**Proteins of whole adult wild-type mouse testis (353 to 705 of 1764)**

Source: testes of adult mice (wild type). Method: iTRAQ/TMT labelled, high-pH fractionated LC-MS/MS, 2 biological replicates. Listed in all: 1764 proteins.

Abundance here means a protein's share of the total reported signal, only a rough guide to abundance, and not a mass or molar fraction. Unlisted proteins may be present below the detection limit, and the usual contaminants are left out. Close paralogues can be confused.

* Lyar – Cell growth-regulating nucleolar protein	0.051%
* Copg1 – Coatomer subunit gamma-1	0.051%
* Eif2s1 – Eukaryotic translation initiation factor 2 subunit 1	0.051%
* Rpl35a – Large ribosomal subunit protein eL33	0.051%
* Ndufa8 – NADH dehydrogenase [ubiquinone] 1 alpha subcomplex subunit 8	0.051%
* Tagln – Transgelin	0.05%
* L2hgdh – L-2-hydroxyglutarate dehydrogenase, mitochondrial	0.05%
* Lta4h – Leukotriene A-4 hydrolase	0.05%
* Dync1h1 – Cytoplasmic dynein 1 heavy chain 1	0.05%
* Myo1c – Unconventional myosin-Ic	0.05%
* Chchd3 – MICOS complex subunit Mic19	0.05%
* Sec22b – Vesicle-trafficking protein SEC22b	0.049%
* Dnah1 – Dynein axonemal heavy chain 1	0.049%
* Atp6v1b2 – ATPase H+ transporting lysosomal V1 subunit B2	0.049%
* Sh3glb1 – Endophilin-B1	0.049%
* 1700034I23Rik – RIKEN cDNA 1700034I23 gene	0.048%
* Rab14 – Ras-related protein Rab-14	0.048%
* Syne2 – Nesprin-2	0.048%
* Eif4a2 – Eukaryotic initiation factor 4A-II	0.048%
* Xpo1 – Exportin-1	0.048%
* Ca2 – Carbonic anhydrase 2	0.048%
* Ndufa10 – NADH dehydrogenase [ubiquinone] 1 alpha subcomplex subunit 10, mitochondrial	0.048%
* Cpt1b – Carnitine O-palmitoyltransferase 1, muscle isoform	0.047%
* Ppp1r7 – Protein phosphatase 1 regulatory subunit 7	0.047%
* Sfxn3 – Sideroflexin-3	0.047%
* Samm50 – Sorting and assembly machinery component 50 homolog	0.047%
* Pygl – Glycogen phosphorylase, liver form	0.047%
* Tmed10 – Transmembrane emp24 domain-containing protein 10	0.047%
* Psmc6 – 26S proteasome regulatory subunit 10B	0.047%
* Rbbp4 – Histone-binding protein RBBP4	0.046%
* Rack1 – Small ribosomal subunit protein RACK1	0.046%
* Taldo1 – Transaldolase	0.046%
* Sec31a – Protein transport protein Sec31A	0.046%
* Tsks – Testis-specific serine kinase substrate	0.046%
* Get4 – Golgi to ER traffic protein 4 homolog	0.046%
* H2ab1 – Histone H2A-Bbd type 1	0.046%
* Sil1 – Nucleotide exchange factor SIL1	0.046%
* Etfdh – Electron transfer flavoprotein-ubiquinone oxidoreductase, mitochondrial	0.045%
* Cyc1 – Cytochrome c1, heme protein, mitochondrial	0.045%
* Naglu – Alpha-N-acetylglucosaminidase	0.045%
* Capza3 – F-actin-capping protein subunit alpha-3	0.045%
* Tagln2 – Transgelin-2	0.045%
* Cycs – Cytochrome c, somatic	0.045%
* Lgals1 – Galectin-1	0.045%
* Pfkm – ATP-dependent 6-phosphofructokinase, muscle type	0.045%
* Thnsl1 – Threonine synthase-like 1	0.045%
* Smarca5 – SWI/SNF-related matrix-associated actin-dependent regulator of chromatin subfamily A member 5	0.045%
* Rpl27 – Large ribosomal subunit protein eL27	0.044%
* Snrpa – U1 small nuclear ribonucleoprotein A	0.044%
* Eqtn – Equatorin	0.044%
* Psmd6 – 26S proteasome non-ATPase regulatory subunit 6	0.044%
* Elob – Elongin-B	0.044%
* Man2b2 – Epididymis-specific alpha-mannosidase	0.043%
* Hsd17b8 – (3R)-3-hydroxyacyl-CoA dehydrogenase	0.043%
* Ubr4 – E3 ubiquitin-protein ligase UBR4	0.043%
* Rhoa – Transforming protein RhoA	0.043%
* Atp5pf – ATP synthase peripheral stalk subunit F6, mitochondrial	0.043%
* Dnah7c – Dynein, axonemal, heavy chain 7C	0.043%
* Ndufa7 – NADH dehydrogenase [ubiquinone] 1 alpha subcomplex subunit 7	0.043%
* Sec61b – Protein transport protein Sec61 subunit beta	0.043%
* Spryd7 – SPRY domain-containing protein 7	0.043%
* Prpf6 – Pre-mRNA-processing factor 6	0.042%
* Blvra – Biliverdin reductase A	0.042%
* Dynll1 – Dynein light chain 1, cytoplasmic	0.042%
* Ddx1 – ATP-dependent RNA helicase DDX1	0.042%
* Rtn3 – Reticulon-3	0.042%
* Cndp2 – Cytosolic non-specific dipeptidase	0.042%
* Rpl27a – Large ribosomal subunit protein uL15	0.042%
* Gm7324 – Predicted gene 7324	0.042%
* Ahcyl1 – S-adenosylhomocysteine hydrolase-like protein 1	0.042%
* Cfap45 – Cilia- and flagella-associated protein 45	0.042%
* Apmap – Adipocyte plasma membrane-associated protein	0.041%
* Lypd4 – Ly6/PLAUR domain-containing protein 4	0.041%
* Ube2m – NEDD8-conjugating enzyme Ubc12	0.041%
* Rtcb – RNA-splicing ligase RtcB homolog	0.041%
* Acads – Short-chain specific acyl-CoA dehydrogenase, mitochondrial	0.041%
* Dnajb11 – DnaJ homolog subfamily B member 11	0.041%
* Pex14 – Peroxisomal membrane protein PEX14	0.041%
* Hadh – Hydroxyacyl-coenzyme A dehydrogenase, mitochondrial	0.041%
* Selenbp1 – Methanethiol oxidase	0.041%
* Arpc1a – Actin-related protein 2/3 complex subunit 1A	0.041%
* Ugt1a6 – UDP-glucuronosyltransferase 1A6	0.041%
* Hdhd3 – Haloacid dehalogenase-like hydrolase domain-containing protein 3	0.041%
* Drc1 – Dynein regulatory complex protein 1	0.041%
* Arcn1 – Coatomer subunit delta	0.041%
* Afg3l2 – Mitochondrial inner membrane m-AAA protease component AFG3L2	0.041%
* Eif3b – Eukaryotic translation initiation factor 3 subunit B	0.041%
* Dnali1 – Axonemal dynein light intermediate polypeptide 1	0.04%
* Plaa – Phospholipase A-2-activating protein	0.04%
* Larp7 – La-related protein 7	0.04%
* Ptpa – Serine/threonine-protein phosphatase 2A activator	0.04%
* Rmdn1 – Regulator of microtubule dynamics protein 1	0.04%
* Eif3c – Eukaryotic translation initiation factor 3 subunit C	0.04%
* Tmed4 – Transmembrane emp24 domain-containing protein 4	0.04%
* Il4i1 – L-amino-acid oxidase	0.04%
* Pcbp2 – Poly(rC)-binding protein 2	0.04%
* Ddx17 – Probable ATP-dependent RNA helicase DDX17	0.04%
* Odad2 – Outer dynein arm-docking complex subunit 2	0.04%
* Eef1g – Elongation factor 1-gamma	0.04%
* Crnkl1 – Crooked neck-like protein 1	0.04%
* Nomo1 – BOS complex subunit NOMO1	0.039%
* Gnpda1 – Glucosamine-6-phosphate deaminase 1	0.039%
* Ppp1cc – Serine/threonine-protein phosphatase	0.039%
* Hnrnpll – Heterogeneous nuclear ribonucleoprotein L-like	0.039%
* Lman1 – Protein ERGIC-53	0.039%
* Sub1 – Activated RNA polymerase II transcriptional coactivator p15	0.039%
* Dnah6 – Dynein, axonemal, heavy chain 6	0.039%
* Copb2 – Coatomer subunit beta'	0.039%
* Gnai2 – Guanine nucleotide-binding protein G(i) subunit alpha-2	0.039%
* Timm44 – Mitochondrial import inner membrane translocase subunit TIM44	0.038%
* Alyref – THO complex subunit 4	0.038%
* Uqcrq – Cytochrome b-c1 complex subunit 8	0.038%
* Cyb5r1 – NADH-cytochrome b5 reductase 1	0.038%
* Cfap20 – Cilia- and flagella-associated protein 20	0.038%
* Sars2 – Serine--tRNA ligase, mitochondrial	0.038%
* Acr – Acrosin	0.038%
* Vps13a – Intermembrane lipid transfer protein VPS13A	0.038%
* Atad3a – ATPase family AAA domain-containing protein 3A	0.038%
* Dnajc11 – DnaJ homolog subfamily C member 11	0.038%
* Hibch – 3-hydroxyisobutyryl-CoA hydrolase, mitochondrial	0.037%
* Actl11 – Actin-like 11	0.037%
* Gorasp2 – Golgi reassembly-stacking protein 2	0.037%
* Rpl23 – Large ribosomal subunit protein uL14	0.037%
* Ndufs4 – NADH dehydrogenase [ubiquinone] iron-sulfur protein 4, mitochondrial	0.037%
* Ap2a1 – AP-2 complex subunit alpha-1	0.037%
* Ndufs3 – NADH dehydrogenase [ubiquinone] iron-sulfur protein 3, mitochondrial	0.037%
* Coq5 – 2-methoxy-6-polyprenyl-1,4-benzoquinol methylase, mitochondrial	0.037%
* Naca – Nascent polypeptide-associated complex subunit alpha, muscle-specific form	0.037%
* Epb41l2 – Band 4.1-like protein 2	0.037%
* Pacsin2 – Protein kinase C and casein kinase substrate in neurons protein 2	0.037%
* Lum – Lumican	0.036%
* Rpl14 – Large ribosomal subunit protein eL14	0.036%
* Mapre1 – Microtubule-associated protein RP/EB family member 1	0.036%
* Efcab2 – Dynein regulatory complex protein 8	0.036%
* Iqgap2 – Ras GTPase-activating-like protein IQGAP2	0.036%
* Creld2 – Protein disulfide isomerase Creld2	0.036%
* Prpf19 – Pre-mRNA-processing factor 19	0.036%
* Srrm2 – Serine/arginine repetitive matrix protein 2	0.036%
* Tmed9 – Transmembrane emp24 domain-containing protein 9	0.036%
* Aldoart1 – Fructose-bisphosphate aldolase	0.036%
* Hnrnpul1 – Heterogeneous nuclear ribonucleoprotein U-like protein 1	0.035%
* Lrpprc – Leucine-rich PPR motif-containing protein, mitochondrial	0.035%
* Ssb – Lupus La protein homolog	0.035%
* Ndufa13 – NADH dehydrogenase [ubiquinone] 1 alpha subcomplex subunit 13	0.035%
* Eci2 – Enoyl-CoA delta isomerase 2	0.035%
* Rdx – Radixin	0.035%
* Atp2b4 – Calcium-transporting ATPase	0.035%
* Ndufb9 – NADH dehydrogenase [ubiquinone] 1 beta subcomplex subunit 9	0.035%
* Por – NADPH--cytochrome P450 reductase	0.035%
* Erh – Enhancer of rudimentary homolog	0.035%
* Smc1a – Structural maintenance of chromosomes protein 1A	0.035%
* Slirp – SRA stem-loop-interacting RNA-binding protein, mitochondrial	0.035%
* Safb – Scaffold attachment factor B1	0.035%
* Eif3l – Eukaryotic translation initiation factor 3 subunit L	0.035%
* Naxe – NAD(P)H-hydrate epimerase	0.034%
* Sec61a1 – Protein transport protein Sec61 subunit alpha isoform 1	0.034%
* Rpl31 – Large ribosomal subunit protein eL31	0.034%
* Mtor – Serine/threonine-protein kinase mTOR	0.034%
* Vapa – Vesicle-associated membrane protein-associated protein A	0.034%
* Aldh1a2 – Retinal dehydrogenase 2	0.034%
* Hm13 – Signal peptide peptidase	0.034%
* Sf3a1 – Splicing factor 3A subunit 1	0.034%
* Hspb1 – Truncated hsp25	0.034%
* Snd1 – Staphylococcal nuclease domain-containing protein 1	0.033%
* Pcca – Propionyl-CoA carboxylase alpha chain, mitochondrial	0.033%
* Ptma – Prothymosin alpha	0.033%
* Lonp1 – Lon protease homolog, mitochondrial	0.033%
* Kif5b – Kinesin-1 heavy chain	0.033%
* Spmap2 – Sperm microtubule associated protein 2	0.033%
* Fbp1 – Fructose-1,6-bisphosphatase 1	0.033%
* Dad1 – Dolichyl-diphosphooligosaccharide--protein glycosyltransferase subunit DAD1	0.033%
* Napa – Alpha-soluble NSF attachment protein	0.033%
* Spata31d1d – Spermatogenesis-associated 31 subfamily D, member 1D	0.033%
* Vamp3 – Vesicle-associated membrane protein 3	0.032%
* Rpl4 – Large ribosomal subunit protein uL4	0.032%
* Ndufs2 – NADH dehydrogenase [ubiquinone] iron-sulfur protein 2, mitochondrial	0.032%
* Hspa14 – Heat shock 70 kDa protein 14	0.032%
* Dnaja1 – DnaJ homolog subfamily A member 1	0.032%
* Acat2 – Acetyl-CoA acetyltransferase, cytosolic	0.032%
* Syap1 – Synapse-associated protein 1	0.032%
* Farsa – Phenylalanine--tRNA ligase alpha subunit	0.032%
* Srpra – Signal recognition particle receptor subunit alpha	0.032%
* Pgk1 – Phosphoglycerate kinase 1	0.032%
* Slc25a10 – Mitochondrial dicarboxylate carrier	0.032%
* Iars1 – Isoleucine--tRNA ligase, cytoplasmic	0.032%
* Uba6 – Ubiquitin-like modifier-activating enzyme 6	0.031%
* Rps5 – Small ribosomal subunit protein uS7	0.031%
* Ndufaf7 – Protein arginine methyltransferase NDUFAF7, mitochondrial	0.031%
* Fam71a – Family with sequence similarity 71, member A	0.031%
* Nme8 – Thioredoxin domain-containing protein 3	0.031%
* Abhd12 – Lysophosphatidylserine lipase ABHD12	0.031%
* Crip1 – Cysteine-rich protein 1	0.031%
* Lamb2 – Laminin subunit beta-2	0.031%
* Gm11634 – Predicted gene 11634	0.031%
* Cald1 – Caldesmon 1	0.031%
* Nsf – Vesicle-fusing ATPase	0.031%
* Thrap3 – Thyroid hormone receptor-associated protein 3	0.031%
* Tsnax – Translin-associated protein X	0.031%
* Dnah12 – Dynein heavy chain 12, axonemal	0.031%
* Sacm1l – Phosphatidylinositol-3-phosphatase SAC1	0.031%
* Dpep3 – Dipeptidase 3	0.031%
* Psmd7 – 26S proteasome non-ATPase regulatory subunit 7	0.031%
* C3 – Complement C3	0.031%
* Dnajb6 – DnaJ homolog subfamily B member 6	0.03%
* Gm2a – Ganglioside GM2 activator	0.03%
* Ap1m1 – AP-1 complex subunit mu-1	0.03%
* Apool – MICOS complex subunit Mic27	0.03%
* Mecp2 – Methyl-CpG-binding protein 2	0.03%
* Ppp5c – Serine/threonine-protein phosphatase 5	0.03%
* Srsf6 – Serine/arginine-rich splicing factor 6	0.03%
* Mtpap – Poly(A) RNA polymerase, mitochondrial	0.03%
* Flnb – Filamin-B	0.03%
* Prdx4 – Peroxiredoxin-4	0.03%
* Srsf5 – Serine/arginine-rich splicing factor 5	0.03%
* Serpina1a – Alpha-1-antitrypsin 1-1	0.03%
* Fth1 – Ferritin heavy chain	0.03%
* Srp72 – Signal recognition particle subunit SRP72	0.03%
* Cops2 – COP9 signalosome complex subunit 2	0.03%
* Glod4 – Glyoxalase domain-containing protein 4	0.03%
* Pdzk1 – Na(+)/H(+) exchange regulatory cofactor NHE-RF3	0.03%
* Tgm2 – Protein-glutamine gamma-glutamyltransferase 2	0.029%
* Ckb – Creatine kinase B-type	0.029%
* Copb1 – Coatomer subunit beta	0.029%
* Stk39 – STE20/SPS1-related proline-alanine-rich protein kinase	0.029%
* Mycbp – c-Myc-binding protein	0.029%
* Dnajb4 – DnaJ homolog subfamily B member 4	0.029%
* Tst – Thiosulfate sulfurtransferase	0.029%
* Banf1 – Barrier-to-autointegration factor	0.029%
* Bbs2 – BBSome complex member BBS2	0.029%
* Mmut – Methylmalonyl-CoA mutase, mitochondrial	0.028%
* Tomm40 – Mitochondrial import receptor subunit TOM40 homolog	0.028%
* Ndufa2 – NADH dehydrogenase [ubiquinone] 1 alpha subcomplex subunit 2	0.028%
* Copg2 – Coatomer subunit gamma-2	0.028%
* Abcb8 – Mitochondrial potassium channel ATP-binding subunit	0.028%
* Decr1 – 2,4-dienoyl-CoA reductase [(3E)-enoyl-CoA-producing], mitochondrial	0.028%
* Bag6 – Large proline-rich protein BAG6	0.028%
* Ehhadh – Peroxisomal bifunctional enzyme	0.028%
* Acp6 – Lysophosphatidic acid phosphatase type 6	0.028%
* Rpl10l – Large ribosomal subunit protein uL16-like	0.028%
* Cox7c – Cytochrome c oxidase subunit 7C, mitochondrial	0.028%
* Cox6b1 – Cytochrome c oxidase subunit 6B1	0.028%
* Ccdc39 – Coiled-coil domain-containing protein 39	0.028%
* Isyna1 – Inositol-3-phosphate synthase 1	0.028%
* Tm9sf4 – Transmembrane 9 superfamily member 4	0.028%
* Nup188 – Nucleoporin NUP188	0.027%
* Tmed3 – Transmembrane emp24 domain-containing protein 3	0.027%
* Tex101 – Testis-expressed protein 101	0.027%
* Cfap57 – Cilia- and flagella-associated protein 57	0.027%
* Paics – Bifunctional phosphoribosylaminoimidazole carboxylase/phosphoribosylaminoimidazole succinocarboxamide synthetase	0.027%
* Ppa2 – Inorganic pyrophosphatase 2, mitochondrial	0.027%
* Srsf7 – Serine/arginine-rich splicing factor 7	0.027%
* Acox1 – Peroxisomal acyl-coenzyme A oxidase 1	0.027%
* Cylc2 – Cylicin-2	0.027%
* Cct8l1 – Chaperonin-containing TCP1, subunit 8 (theta)-like 1	0.027%
* Psme4 – Proteasome activator complex subunit 4	0.027%
* Fkbp2 – Peptidyl-prolyl cis-trans isomerase FKBP2	0.027%
* Spcs3 – Signal peptidase complex subunit 3	0.026%
* Ech1 – Delta(3,5)-Delta(2,4)-dienoyl-CoA isomerase, mitochondrial	0.026%
* Odad4 – Uncharacterized protein	0.026%
* Rpl35 – Large ribosomal subunit protein uL29	0.026%
* Saxo4 – Stabilizer of axonemal microtubules 4	0.026%
* Mecr – Enoyl-[acyl-carrier-protein] reductase, mitochondrial	0.026%
* Cyrib – CYFIP-related Rac1 interactor B	0.026%
* Arsa – Arylsulfatase A	0.026%
* Ndufa6 – NADH dehydrogenase [ubiquinone] 1 alpha subcomplex subunit 6	0.026%
* Ca5b – Carbonic anhydrase 5B, mitochondrial	0.026%
* Rps12 – Small ribosomal subunit protein eS12	0.026%
* Bpnt1 – 3'(2'),5'-bisphosphate nucleotidase 1	0.026%
* Clmn – Calmin	0.026%
* Eif3i – Eukaryotic translation initiation factor 3 subunit I	0.026%
* Ybx3 – Y-box-binding protein 3	0.026%
* Tmem89 – Transmembrane protein 89	0.025%
* Ccar2 – Cell cycle and apoptosis regulator protein 2	0.025%
* Atl3 – Atlastin-3	0.025%
* Tssk1b – Testis-specific serine/threonine-protein kinase 1	0.025%
* Ghitm – Growth hormone-inducible transmembrane protein	0.025%
* Sdr39u1 – Epimerase family protein SDR39U1	0.025%
* Hnrnpr – Heterogeneous nuclear ribonucleoprotein R	0.025%
* Diablo – Diablo IAP-binding mitochondrial protein	0.025%
* H1-5 – Histone H1.5	0.025%
* Spcs2 – Signal peptidase complex subunit 2	0.025%
* Hacl1 – 2-hydroxyacyl-CoA lyase 1	0.025%
* Rab5c – Ras-related protein Rab-5C	0.025%
* Uchl1 – Ubiquitin carboxyl-terminal hydrolase isozyme L1	0.025%
* Gsta1 – Glutathione S-transferase A1	0.025%
* Lrrc59 – Leucine-rich repeat-containing protein 59	0.025%
* Cct6b – T-complex protein 1 subunit zeta-2	0.025%
* Gpx3 – Glutathione peroxidase 3	0.025%
* Pitrm1 – Presequence protease, mitochondrial	0.025%
* Nbea – Neurobeachin	0.024%
* Cox6b2 – Cytochrome c oxidase subunit 6B2	0.024%
* Ndufs6 – NADH dehydrogenase [ubiquinone] iron-sulfur protein 6, mitochondrial	0.024%
* Mccc1 – Methylcrotonoyl-CoA carboxylase subunit alpha, mitochondrial	0.024%
* Cavin1 – Caveolae-associated protein 1	0.024%
* Atp5mg – ATP synthase F(0) complex subunit g, mitochondrial	0.024%
* Gstk1 – Glutathione S-transferase kappa 1	0.024%
* Map1b – Microtubule-associated protein 1B	0.024%
* Atp5f1e – ATP synthase F(1) complex subunit epsilon, mitochondrial	0.024%
* Csrp1 – Cysteine and glycine-rich protein 1	0.024%
* Srrt – Serrate RNA effector molecule homolog	0.024%
* Fga – Fibrinogen alpha chain	0.024%
* Rsph9 – Radial spoke head protein 9 homolog	0.024%
* Hdgf – Hepatoma-derived growth factor	0.024%
* Wbp2nl – Postacrosomal sheath WW domain-binding protein	0.024%
* Trim36 – E3 ubiquitin-protein ligase Trim36	0.024%
* Ccdc63 – Coiled-coil domain-containing protein 63	0.023%
* Dync1li2 – Cytoplasmic dynein 1 light intermediate chain 2	0.023%
* Lrrc71 – Leucine-rich repeat-containing protein 71	0.023%
* Ak9 – Adenylate kinase 9	0.023%
* Ctps1 – CTP synthase 1	0.023%
* Slc25a12 – Electrogenic aspartate/glutamate antiporter SLC25A12, mitochondrial	0.023%
* Nipsnap3b – Protein NipSnap homolog 3B	0.023%
* Dsp – Desmoplakin	0.023%
* Ywhab – 14-3-3 protein beta/alpha	0.023%
* Mrpl21 – Large ribosomal subunit protein bL21m	0.023%
* Gbf1 – Golgi-specific brefeldin A-resistance guanine nucleotide exchange factor 1	0.023%
* Entpd4 – Ectonucleoside triphosphate diphosphohydrolase 4	0.023%
* Iqcd – Dynein regulatory complex protein 10	0.023%
* Eif2s2 – Eukaryotic translation initiation factor 2 subunit 2	0.023%
* Acot13 – Acyl-coenzyme A thioesterase 13	0.023%
* Ndufb10 – NADH dehydrogenase [ubiquinone] 1 beta subcomplex subunit 10	0.023%
* Rps10 – Small ribosomal subunit protein eS10	0.023%
* Nherf1 – Na(+)/H(+) exchange regulatory cofactor NHE-RF1	0.023%
* Iqca1l – IQ and AAA domain-containing protein 1-like	0.022%
* Atad1 – Outer mitochondrial transmembrane helix translocase	0.022%
* Tor1aip1 – Torsin-1A-interacting protein 1	0.022%
* Fgb – Fibrinogen beta chain	0.022%
* Eif3d – Eukaryotic translation initiation factor 3 subunit D	0.022%
* Hnrnpul2 – Heterogeneous nuclear ribonucleoprotein U-like protein 2	0.022%
* Psma6 – Proteasome subunit alpha type-6	0.022%
* Ndufs7 – NADH dehydrogenase [ubiquinone] iron-sulfur protein 7, mitochondrial	0.022%
* Pebp4 – Phosphatidylethanolamine-binding protein 4	0.022%
* Cbr4 – 3-oxoacyl-[acyl-carrier-protein] reductase	0.022%
* Npepps – Puromycin-sensitive aminopeptidase	0.022%
* Eif1 – Eukaryotic translation initiation factor 1	0.022%
* Apoo – MICOS complex subunit Mic26	0.022%
* Nop58 – Nucleolar protein 58	0.022%
* Hip1r – Huntingtin-interacting protein 1-related protein	0.022%
* Actr1a – Alpha-centractin	0.022%
* Tpt1 – Translationally-controlled tumor protein	0.022%
* Snrpa1 – U2 small nuclear ribonucleoprotein A'	0.022%
* Spag17 – Sperm-associated antigen 17	0.022%
* Itm2b – Integral membrane protein 2B	0.022%
* Acsf2 – Medium-chain acyl-CoA ligase ACSF2, mitochondrial	0.022%
* Lpcat3 – Lysophospholipid acyltransferase 5	0.021%
* Pdia5 – Protein disulfide-isomerase A5	0.021%
* Atp6v1h – V-type proton ATPase subunit H	0.021%
* Selenof – Selenoprotein F	0.021%
* Tppp2 – Tubulin polymerization-promoting protein family member 2	0.021%
* Ppm1a – Protein phosphatase 1A	0.021%
* Spaca1 – Sperm acrosome membrane-associated protein 1	0.021%
* Stub1 – E3 ubiquitin-protein ligase CHIP	0.021%
* Adprh – ADP-ribosylhydrolase ARH1	0.021%